**A0A3Q2U2V1, Uncharacterized protein in Gallus gallus**

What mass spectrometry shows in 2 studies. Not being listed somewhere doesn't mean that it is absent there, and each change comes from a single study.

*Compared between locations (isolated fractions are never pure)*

- migrasomes (trypsin) vs cell body, in Gallus gallus embryo cells: 1.9× higher (n=2)

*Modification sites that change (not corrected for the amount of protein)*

- S157+T158 phosphorylation (A0A3Q2U2V1): 4 h incubation at 37.8 °C vs diapause, in chicken embryos (blastoderm): 1.3× higher (n=3)
- S209 phosphorylation (A0A3Q2U2V1): 4 h incubation at 37.8 °C vs diapause, in chicken embryos (blastoderm): 1.8× higher (n=3)
- S244 phosphorylation (A0A3Q2U2V1): 4 h incubation at 37.8 °C vs diapause, in chicken embryos (blastoderm): 1.4× higher (n=3)